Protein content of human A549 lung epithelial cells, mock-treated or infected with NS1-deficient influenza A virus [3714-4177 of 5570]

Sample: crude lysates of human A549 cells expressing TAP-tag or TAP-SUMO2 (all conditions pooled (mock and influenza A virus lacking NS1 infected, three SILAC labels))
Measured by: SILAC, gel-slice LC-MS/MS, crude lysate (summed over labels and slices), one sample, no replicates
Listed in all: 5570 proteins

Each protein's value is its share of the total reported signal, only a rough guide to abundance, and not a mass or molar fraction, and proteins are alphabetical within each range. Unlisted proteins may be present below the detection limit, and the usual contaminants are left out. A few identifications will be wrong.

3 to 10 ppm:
AAMP – Angio-associated migratory cell protein
ABCG2 – Broad substrate specificity ATP-binding cassette transporter ABCG2
ABT1 – Activator of basal transcription 1
ACP6 – Lysophosphatidic acid phosphatase type 6
ACSF2 – Medium-chain acyl-CoA ligase ACSF2, mitochondrial
ACYP1 – Acylphosphatase-1
AKT1 – RAC-alpha serine/threonine-protein kinase
ALDH6A1 – Methylmalonate-semialdehyde/malonate-semialdehyde dehydrogenase [acylating], mitochondrial
ANK1 – Ankyrin-1
ANKRD30A – Ankyrin repeat domain-containing protein 30A
ANKRD54 – Ankyrin repeat domain-containing protein 54
ANXA13 – Annexin A13
AP1G2 – AP-1 complex subunit gamma-like 2
AP4M1 – AP-4 complex subunit mu-1
APOBEC3B/APOBEC3A – DNA dC->dU-editing enzyme APOBEC-3B
APP – Amyloid-beta precursor protein
APTX – Aprataxin
ARAF – Serine/threonine-protein kinase A-Raf
ARHGAP26 – Rho GTPase-activating protein 26
ARHGEF11 – Rho guanine nucleotide exchange factor 11
ARHGEF18 – Rho guanine nucleotide exchange factor 18
ARID1B – AT-rich interactive domain-containing protein 1B
ARL15 – ADP-ribosylation factor-like protein 15
ARL4C – ADP-ribosylation factor-like protein 4C
ARL6 – ADP-ribosylation factor-like protein 6
ARMC6 – Armadillo repeat-containing protein 6
ARMCX3 – Armadillo repeat-containing X-linked protein 3
ATG101 – Autophagy-related protein 101
ATG2B – Autophagy-related protein 2 homolog B
ATG4B – Cysteine protease ATG4B
ATM – Serine-protein kinase ATM
ATOX1 – Copper transport protein ATOX1
ATP5MF – ATP synthase F(0) complex subunit f, mitochondrial
ATP5MJ – ATP synthase F(0) complex subunit j, mitochondrial
ATP6AP1 – V-type proton ATPase subunit S1
ATRN – Attractin
ATXN7L3B – Ataxin-7-like protein 3B
B3GALT6 – Beta-1,3-galactosyltransferase 6
B4GALT1 – Beta-1,4-galactosyltransferase 1
BAIAP2 – BAR/IMD domain-containing adapter protein 2
BAIAP2L1 – BAR/IMD domain-containing adapter protein 2-like 1
BAZ2A – Bromodomain adjacent to zinc finger domain protein 2A
BCAP29 – B-cell receptor-associated protein 29
BET1 – BET1 homolog
BIN3 – Bridging integrator 3
BNIP2 – BCL2/adenovirus E1B 19 kDa protein-interacting protein 2
BORCS5 – BLOC-1-related complex subunit 5
BRD8 – Bromodomain-containing protein 8
BUB1B – Mitotic checkpoint serine/threonine-protein kinase BUB1 beta
CALB2 – Calretinin
CAMK1D/CAMK1 – Calcium/calmodulin-dependent protein kinase type 1D
CAMLG – Guided entry of tail-anchored proteins factor CAMLG
CAP2 – Adenylyl cyclase-associated protein 2
CCDC127 – Coiled-coil domain-containing protein 127
CCDC59 – Thyroid transcription factor 1-associated protein 26
CCDC9 – Coiled-coil domain-containing protein 9
CCDC93 – Coiled-coil domain-containing protein 93
CCN1 – CCN family member 1
CCPG1 – Cell cycle progression protein 1
CCZ1/CCZ1B – Vacuolar fusion protein CCZ1 homolog
CD99 – CD99 antigen
CDC16 – Cell division cycle protein 16 homolog
CDC34 – Ubiquitin-conjugating enzyme E2 R1
CDC42BPA – Serine/threonine-protein kinase MRCK alpha
CDC42EP4 – Cdc42 effector protein 4
CDCA5 – Sororin
CDH1 – Cadherin-1
CDKN2AIPNL – CDKN2AIP N-terminal-like protein
CENPM – Centromere protein M
CEP55 – Centrosomal protein of 55 kDa
CHD3 – Chromodomain-helicase-DNA-binding protein 3
CHD9 – Chromodomain-helicase-DNA-binding protein 9
CHUK – Inhibitor of nuclear factor kappa-B kinase subunit alpha
CINP – Cyclin-dependent kinase 2-interacting protein
CLPTM1L – Lipid scramblase CLPTM1L
CMC1 – COX assembly mitochondrial protein homolog
CNOT10 – CCR4-NOT transcription complex subunit 10
CNPY4 – Protein canopy homolog 4
COA6 – Cytochrome c oxidase assembly factor 6 homolog
COA7 – Cytochrome c oxidase assembly factor 7
COG3 – Conserved oligomeric Golgi complex subunit 3
COG4 – Conserved oligomeric Golgi complex subunit 4
COPRS – Coordinator of PRMT5 and differentiation stimulator
COQ3 – Ubiquinone biosynthesis O-methyltransferase, mitochondrial
COQ6 – Ubiquinone biosynthesis monooxygenase COQ6, mitochondrial
COQ7 – NADPH-dependent 3-demethoxyubiquinone 3-hydroxylase, mitochondrial
CRADD – Death domain-containing protein CRADD
CREBBP – CREB-binding protein
CROT – Peroxisomal carnitine O-octanoyltransferase
CRYBG3 – Very large A-kinase anchor protein
CRYZL1 – Quinone oxidoreductase-like protein 1
CTDNEP1 – CTD nuclear envelope phosphatase 1
CTU1 – Cytoplasmic tRNA 2-thiolation protein 1
CWC22 – Pre-mRNA-splicing factor CWC22 homolog
CWF19L1 – CWF19-like protein 1
CYBC1 – Cytochrome b-245 chaperone 1
CYP20A1 – Cytochrome P450 20A1
DDI2 – Protein DDI1 homolog 2
DDX55 – ATP-dependent RNA helicase DDX55
DESI1 – Desumoylating isopeptidase 1
DHCR24 – Delta(24)-sterol reductase
DHODH – Dihydroorotate dehydrogenase (quinone), mitochondrial
DHTKD1 – 2-oxoadipate dehydrogenase complex component E1
DIS3L2 – DIS3-like exonuclease 2
DLG5 – Disks large homolog 5
DMAC2 – Distal membrane-arm assembly complex protein 2
DNAAF2 – Protein kintoun
DNAJC16 – DnaJ homolog subfamily C member 16
DPH1 – 2-(3-amino-3-carboxypropyl)histidine synthase subunit 1
DPH6 – Diphthine--ammonia ligase
DUS2 – tRNA-dihydrouridine(20) synthase [NAD(P)+]-like
DYNLT3 – Dynein light chain Tctex-type 3
EEFSEC – Selenocysteine-specific elongation factor
ELOA – Elongin-A
ELOVL5 – Very long chain fatty acid elongase 5
ENO3 – Beta-enolase
ERCC2 – General transcription and DNA repair factor IIH helicase subunit XPD
ERCC4 – DNA repair endonuclease XPF
ERG28 – Ergosterol biosynthetic protein 28 homolog
ERGIC3 – Endoplasmic reticulum-Golgi intermediate compartment protein 3
ETNK1 – Ethanolamine kinase 1
EXOC6B – Exocyst complex component 6B
EXOC8 – Exocyst complex component 8
FADS1 – Acyl-CoA (8-3)-desaturase
FAM114A2 – Protein FAM114A2
FAM177A1 – Protein FAM177A1
FAM234A – Protein FAM234A
FBLIM1 – Filamin-binding LIM protein 1
FIP1L1 – Pre-mRNA 3'-end-processing factor FIP1
FITM2 – Acyl-coenzyme A diphosphatase FITM2
FKBP5 – Peptidyl-prolyl cis-trans isomerase FKBP5
FLYWCH2 – FLYWCH family member 2
FOXK2 – Forkhead box protein K2
FTSJ1 – tRNA (cytidine(32)/guanosine(34)-2'-O)-methyltransferase
FUNDC2 – FUN14 domain-containing protein 2
G6PC3 – Glucose-6-phosphatase 3
GABARAP – Gamma-aminobutyric acid receptor-associated protein
GALNT7 – N-acetylgalactosaminyltransferase 7
GCA – Grancalcin
GCDH – Glutaryl-CoA dehydrogenase, mitochondrial
GCNT3 – Beta-1,3-galactosyl-O-glycosyl-glycoprotein beta-1,6-N-acetylglucosaminyltransferase 3
GCSH – Glycine cleavage system H protein, mitochondrial
GEMIN8 – Gem-associated protein 8
GFM2 – Ribosome-releasing factor 2, mitochondrial
GGACT – Gamma-glutamylaminecyclotransferase
GGPS1 – Geranylgeranyl pyrophosphate synthase
GLB1 – Beta-galactosidase
GLDC – Glycine dehydrogenase (decarboxylating), mitochondrial
GLE1 – mRNA export factor GLE1
GLIPR1 – Glioma pathogenesis-related protein 1
GLMN – Glomulin
GLYR1 – Cytokine-like nuclear factor N-PAC
GNB1L – Guanine nucleotide-binding protein subunit beta-like protein 1
GOLGA5 – Golgin subfamily A member 5
GOLPH3L – Golgi phosphoprotein 3-like
GOPC – Golgi-associated PDZ and coiled-coil motif-containing protein
GPN3 – GPN-loop GTPase 3
GPX1 – Glutathione peroxidase 1
GPX2 – Glutathione peroxidase 2
GSK3B – Glycogen synthase kinase-3 beta
GTPBP1 – GTP-binding protein 1
GTPBP10 – GTP-binding protein 10
GYG1 – Glycogenin-1
HAUS2 – HAUS augmin-like complex subunit 2
HDGFL3 – Hepatoma-derived growth factor-related protein 3
HEATR3 – HEAT repeat-containing protein 3
HECTD4 – Probable E3 ubiquitin-protein ligase HECTD4
HIGD1A – HIG1 domain family member 1A, mitochondrial
HMMR – Hyaluronan mediated motility receptor
HNF1B – Hepatocyte nuclear factor 1-beta
HPF1 – Histone PARylation factor 1
HSD17B8 – (3R)-3-hydroxyacyl-CoA dehydrogenase
ICE1 – Little elongation complex subunit 1
IFITM2/IFITM1/IFITM3 – Interferon-induced transmembrane protein 2
IMP4 – U3 small nucleolar ribonucleoprotein protein IMP4
IMPDH1 – Inosine-5'-monophosphate dehydrogenase 1
INPP5K – Inositol polyphosphate 5-phosphatase K
IRF2BP1 – Interferon regulatory factor 2-binding protein 1
IRF2BPL – Probable E3 ubiquitin-protein ligase IRF2BPL
ISCU – Iron-sulfur cluster assembly enzyme ISCU
ISY1 – Pre-mRNA-splicing factor ISY1 homolog
ISYNA1 – Inositol-3-phosphate synthase 1
ITM2B – Integral membrane protein 2B
ITSN2 – Intersectin-2
JAGN1 – Protein jagunal homolog 1
KAT7 – Histone acetyltransferase KAT7
KCTD1 – BTB/POZ domain-containing protein KCTD1
KHK – Ketohexokinase
KIF21A – Kinesin-like protein KIF21A
KIF3B – Kinesin-like protein KIF3B
KIFAP3 – Kinesin-associated protein 3
KNSTRN – Small kinetochore-associated protein
KYAT3 – Kynurenine--oxoglutarate transaminase 3
LAMTOR2 – Ragulator complex protein LAMTOR2
LAMTOR4 – Ragulator complex protein LAMTOR4
LCMT1 – Leucine carboxyl methyltransferase 1
LGALSL – Galectin-related protein
LGMN – Legumain
LLGL1 – Lethal(2) giant larvae protein homolog 1
LRRC14 – Leucine-rich repeat-containing protein 14
LRRC41 – Leucine-rich repeat-containing protein 41
LRRC57 – Leucine-rich repeat-containing protein 57
LRRIQ1 – Leucine-rich repeat- and IQ domain-containing protein 1
LYRM4 – LYR motif-containing protein 4
MAFG – Transcription factor MafG
MALSU1 – Mitochondrial assembly of ribosomal large subunit protein 1
MAN2B1 – Lysosomal alpha-mannosidase
MAP4K5 – Mitogen-activated protein kinase kinase kinase kinase 5
MARVELD1 – MARVEL domain-containing protein 1
MCM3AP – Germinal-center associated nuclear protein
MEA1 – Male-enhanced antigen 1
MEAF6 – Chromatin modification-related protein MEAF6
MECR – Enoyl-[acyl-carrier-protein] reductase, mitochondrial
MED14 – Mediator of RNA polymerase II transcription subunit 14
MED21 – Mediator of RNA polymerase II transcription subunit 21
MED25 – Mediator of RNA polymerase II transcription subunit 25
METTL26 – Methyltransferase-like 26
METTL5 – rRNA N(6)-adenosine-methyltransferase METTL5
MFN1 – Mitofusin-1
MFN2 – Mitofusin-2
MGMT – Methylated-DNA--protein-cysteine methyltransferase
MGST2 – Microsomal glutathione S-transferase 2
MICOS13 – MICOS complex subunit MIC13
MIF4GD – MIF4G domain-containing protein
MIPEP – Mitochondrial intermediate peptidase
MIS12 – Protein MIS12 homolog
MLST8 – Target of rapamycin complex subunit LST8
MMUT – Methylmalonyl-CoA mutase, mitochondrial
MOCS3 – Adenylyltransferase and sulfurtransferase MOCS3
MRC2 – C-type mannose receptor 2
MRPL14 – Large ribosomal subunit protein uL14m
MRPL34 – Large ribosomal subunit protein bL34m
MRPL57 – Large ribosomal subunit protein mL63
MRPS33 – Small ribosomal subunit protein mS33
MRPS6 – Small ribosomal subunit protein bS6m
MRTFB – Myocardin-related transcription factor B
MSMO1 – Methylsterol monooxygenase 1
MSTO1 – Protein misato homolog 1
MT-ATP8 – ATP synthase F(0) complex subunit 8
MT-ND1 – NADH-ubiquinone oxidoreductase chain 1
MTCH1 – Mitochondrial carrier homolog 1
MTERF3 – Transcription termination factor 3, mitochondrial
MTG1 – Mitochondrial ribosome-associated GTPase 1
MTIF2 – Translation initiation factor IF-2, mitochondrial
MVD – Diphosphomevalonate decarboxylase
MZT2B/MZT2A – Mitotic-spindle organizing protein 2B
NAA35 – N-alpha-acetyltransferase 35, NatC auxiliary subunit
NADSYN1 – Glutamine-dependent NAD(+) synthetase
NARS2 – Asparaginyl-tRNA synthetase
NAT1 – Arylamine N-acetyltransferase 1
NAT14 – Probable N-acetyltransferase 14
NBEA – Neurobeachin
NCDN – Neurochondrin
NCK1 – SH2/SH3 adapter protein NCK1
NCOA3 – Nuclear receptor coactivator 3
NCOA7 – Nuclear receptor coactivator 7
NCS1 – Neuronal calcium sensor 1
NDRG1 – Protein NDRG1
NDUFA3 – NADH dehydrogenase [ubiquinone] 1 alpha subcomplex subunit 3
NDUFA7 – NADH dehydrogenase [ubiquinone] 1 alpha subcomplex subunit 7
NECTIN2 – Nectin-2
NELFB – Negative elongation factor B
NEO1 – Neogenin
NF1 – Neurofibromin
NHEJ1 – Non-homologous end-joining factor 1
NOL12 – Nucleolar protein 12
NPEPL1 – Probable aminopeptidase NPEPL1
NPTN – Neuroplastin
NR2C2AP – Nuclear receptor 2C2-associated protein
NT5C3B – 7-methylguanosine phosphate-specific 5'-nucleotidase
NT5E – 5'-nucleotidase
NTRK3 – NT-3 growth factor receptor
NUDT14 – Uridine diphosphate glucose pyrophosphatase NUDT14
NUDT9 – ADP-ribose pyrophosphatase, mitochondrial
NVL – Nuclear valosin-containing protein-like
ORC5 – Origin recognition complex subunit 5
OS9 – Protein OS-9
PAIP2 – Polyadenylate-binding protein-interacting protein 2
PANK2 – Pantothenate kinase 2, mitochondrial
PANK4 – 4'-phosphopantetheine phosphatase
PAPPA – Pappalysin-1
PAQR5 – Membrane progestin receptor gamma
PARD3 – Partitioning defective 3 homolog
PARG – Poly(ADP-ribose) glycohydrolase
PCIF1 – mRNA (2'-O-methyladenosine-N(6)-)-methyltransferase
PCYT2 – Ethanolamine-phosphate cytidylyltransferase
PDE6D – Retinal rod rhodopsin-sensitive cGMP 3',5'-cyclic phosphodiesterase subunit delta
PDP1 – [Pyruvate dehydrogenase [acetyl-transferring]]-phosphatase 1, mitochondrial
PDZD11 – PDZ domain-containing protein 11
PEG10 – Retrotransposon-derived protein PEG10
PFKFB3 – 6-phosphofructo-2-kinase/fructose-2,6-bisphosphatase 3
PGK2 – Phosphoglycerate kinase 2
PHACTR4 – Phosphatase and actin regulator 4
PHAX – Phosphorylated adapter RNA export protein
PHF14 – PHD finger protein 14
PI4K2A – Phosphatidylinositol 4-kinase type 2-alpha
PIP4K2B – Phosphatidylinositol 5-phosphate 4-kinase type-2 beta
PLGRKT – Plasminogen receptor (KT)
PMM1 – Phosphomannomutase 1
POLR3F – DNA-directed RNA polymerase III subunit RPC6
PON3 – Serum paraoxonase/lactonase 3
POP7 – Ribonuclease P protein subunit p20
PPCDC – Phosphopantothenoylcysteine decarboxylase
PPIC – Peptidyl-prolyl cis-trans isomerase C
PPP6R2 – Serine/threonine-protein phosphatase 6 regulatory subunit 2
PPT1 – Palmitoyl-protein thioesterase 1
PRKACB – cAMP-dependent protein kinase catalytic subunit beta
PRKCI – Protein kinase C iota type
PRPF39 – Pre-mRNA-processing factor 39
PRSS23 – Serine protease 23
PSMG3 – Proteasome assembly chaperone 3
PTER – N-acetyltaurine hydrolase
PUM1 – Pumilio homolog 1
PURB – Transcriptional regulator protein Pur-beta
QSER1 – Glutamine and serine-rich protein 1
RAB29 – Ras-related protein Rab-7L1
RAB2B – Ras-related protein Rab-2B
RAB4B – Ras-related protein Rab-4B
RAB8B – Ras-related protein Rab-8B
RABAC1 – Prenylated Rab acceptor protein 1
RABIF – Guanine nucleotide exchange factor MSS4
RABL2B/RABL2A – Rab-like protein 2B
RABL3 – Rab-like protein 3
RAD51 – DNA repair protein RAD51 homolog 1
RAD51C – DNA repair protein RAD51 homolog 3
RAI1 – Retinoic acid-induced protein 1
RAPGEF6 – Rap guanine nucleotide exchange factor 6
RAPH1 – Ras-associated and pleckstrin homology domains-containing protein 1
RB1CC1 – RB1-inducible coiled-coil protein 1
RBM24/RBM38 – RNA-binding protein 24
RBM33 – RNA-binding protein 33
RCOR1 – REST corepressor 1
RHOB – Rho-related GTP-binding protein RhoB
RNF170 – E3 ubiquitin-protein ligase RNF170
RNF181 – E3 ubiquitin-protein ligase RNF181
RPP25 – Ribonuclease P protein subunit p25
RPUSD3 – Mitochondrial mRNA pseudouridine synthase RPUSD3
RSL24D1 – Probable ribosome biogenesis protein RLP24
RUSF1 – RUS family member 1
RWDD4 – RWD domain-containing protein 4
S100P – Protein S100-P
SAP30 – Histone deacetylase complex subunit SAP30
SCAF1 – Splicing factor, arginine/serine-rich 19
SDR39U1 – Epimerase family protein SDR39U1
SEC24D – Protein transport protein Sec24D
SELENOS – Selenoprotein S
SENP8 – Sentrin-specific protease 8
SETD2 – Histone-lysine N-methyltransferase SETD2
SETD7 – Histone-lysine N-methyltransferase SETD7
SFSWAP – Splicing factor, suppressor of white-apricot homolog
SHOC2 – Leucine-rich repeat protein SHOC-2
SHPRH – E3 ubiquitin-protein ligase SHPRH
SIRT1 – NAD-dependent protein deacetylase sirtuin-1
SIRT5 – NAD-dependent protein deacylase sirtuin-5, mitochondrial
SKA1 – SKA complex subunit 1
SLC12A7 – Solute carrier family 12 member 7
SLC16A2 – Monocarboxylate transporter 8
SLC23A2 – Solute carrier family 23 member 2
SLC25A21 – Mitochondrial 2-oxodicarboxylate carrier
SLC26A2 – Sulfate transporter
SLC29A1 – Equilibrative nucleoside transporter 1
SLC38A1 – Sodium-coupled neutral amino acid symporter 1
SLC39A14 – Metal cation symporter ZIP14
SLC6A6 – Sodium- and chloride-dependent taurine transporter
SLMAP – Sarcolemmal membrane-associated protein
SMC5 – Structural maintenance of chromosomes protein 5
SNRNP27 – U4/U6.U5 small nuclear ribonucleoprotein 27 kDa protein
SNX9 – Sorting nexin-9
SPC25 – Kinetochore protein Spc25
SPNS1 – Protein spinster homolog 1
SPPL2A – Signal peptide peptidase-like 2A
SRCAP – Helicase SRCAP
STARD3NL – STARD3 N-terminal-like protein
STAT6 – Signal transducer and activator of transcription 6
STEEP1 – STING ER exit protein
STK10 – Serine/threonine-protein kinase 10
STK39 – STE20/SPS1-related proline-alanine-rich protein kinase
STX10 – Syntaxin-10
STX17 – Syntaxin-17
STX5 – Syntaxin-5
STXBP1 – Syntaxin-binding protein 1
STXBP3 – Syntaxin-binding protein 3
SUGP1 – SURP and G-patch domain-containing protein 1
SULT1A1 – Sulfotransferase 1A1
SUN1 – SUN domain-containing protein 1
SUN2 – SUN domain-containing protein 2
SUPT4H1 – Transcription elongation factor SPT4
SUZ12 – Polycomb protein SUZ12
TAGLN – Transgelin
TARBP1 – tRNA (guanosine(18)-2'-O)-methyltransferase TARBP1
TARS2 – Threonine--tRNA ligase, mitochondrial
TAX1BP1 – Tax1-binding protein 1
TBC1D10B – TBC1 domain family member 10B
TGOLN2 – Trans-Golgi network integral membrane protein 2
THYN1 – Thymocyte nuclear protein 1
TIMM22 – Mitochondrial import inner membrane translocase subunit Tim22
TK2 – Thymidine kinase 2, mitochondrial
TLN2 – Talin-2
TM9SF4 – Transmembrane 9 superfamily member 4
TMED1 – Transmembrane emp24 domain-containing protein 1
TMEM147 – BOS complex subunit TMEM147
TMEM230 – Transmembrane protein 230
TMEM38B – Trimeric intracellular cation channel type B
TMEM41A – Transmembrane protein 41A
TMEM65 – Transmembrane protein 65
TMSB4X – Thymosin beta-4
TMUB2 – Transmembrane and ubiquitin-like domain-containing protein 2
TNC – Tenascin
TOR1B – Torsin-1B
TOR4A – Torsin-4A
TOX4 – TOX high mobility group box family member 4
TP53BP2 – Apoptosis-stimulating of p53 protein 2
TP53I11 – Tumor protein p53-inducible protein 11
TPX2 – Targeting protein for Xklp2
TRAPPC1 – Trafficking protein particle complex subunit 1
TRAPPC11 – Trafficking protein particle complex subunit 11
TRAPPC12 – Trafficking protein particle complex subunit 12
TRAPPC6B – Trafficking protein particle complex subunit 6B
TREX1 – Three-prime repair exonuclease 1
TRIM33 – E3 ubiquitin-protein ligase TRIM33
TRIR – Telomerase RNA component interacting RNase
TRUB1 – Pseudouridylate synthase TRUB1
TSPAN15 – Tetraspanin-15
TSPAN3 – Tetraspanin-3
TTC33 – Tetratricopeptide repeat protein 33
TTF2 – Transcription termination factor 2
TTK – Dual specificity protein kinase TTK
TXLNG – Gamma-taxilin
UBASH3B – Ubiquitin-associated and SH3 domain-containing protein B
UBE2D1/UBE2D4 – Ubiquitin-conjugating enzyme E2 D1
UBE2Q1 – Ubiquitin-conjugating enzyme E2 Q1
UBL5 – Ubiquitin-like protein 5
UFM1 – Ubiquitin-fold modifier 1
UPF2 – Regulator of nonsense transcripts 2
UQCC4 – Ubiquinol-cytochrome c reductase complex assembly factor 4
URI1 – Unconventional prefoldin RPB5 interactor 1
USE1 – Vesicle transport protein USE1
USP28 – Ubiquitin carboxyl-terminal hydrolase 28
USP48 – Ubiquitin carboxyl-terminal hydrolase 48
UTP23 – rRNA-processing protein UTP23 homolog
VAMP8 – Vesicle-associated membrane protein 8
VKORC1 – Vitamin K epoxide reductase complex subunit 1
VMA22 – Vacuolar ATPase assembly protein VMA22
VPS13A – Intermembrane lipid transfer protein VPS13A
VPS45 – Vacuolar protein sorting-associated protein 45
VPS50 – Syndetin
VWA8 – von Willebrand factor A domain-containing protein 8
WDR26 – WD repeat-containing protein 26
WDR33 – pre-mRNA 3' end processing protein WDR33
WDR46 – WD repeat-containing protein 46
WDR6 – tRNA (34-2'-O)-methyltransferase regulator WDR6
WDR70 – WD repeat-containing protein 70
YBEY – Endoribonuclease YbeY
YEATS4 – YEATS domain-containing protein 4
YES1 – Tyrosine-protein kinase Yes
YIPF3 – Protein YIPF3
YIPF4 – Protein YIPF4
YIPF5 – Protein YIPF5
ZBTB25 – Zinc finger and BTB domain-containing protein 25
ZC3H7B – Zinc finger CCCH domain-containing protein 7B
ZFAND1 – AN1-type zinc finger protein 1
ZMAT2 – Zinc finger matrin-type protein 2
ZNF579 – Zinc finger protein 579
ZNF622 – Cytoplasmic 60S subunit biogenesis factor ZNF622